Title: A0A0R0ITT9 (6,7-dimethyl-8-ribityllumazine synthase), Glycine max

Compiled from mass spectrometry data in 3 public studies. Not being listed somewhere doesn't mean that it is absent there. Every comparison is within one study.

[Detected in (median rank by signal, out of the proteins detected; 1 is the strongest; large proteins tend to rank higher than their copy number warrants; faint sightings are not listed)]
  leaf: rank 810 of 7200 (1 study)
  seed: rank 920 of 3500 (1 study)
  alternative protein food: rank 2300 of 4300 (1 study)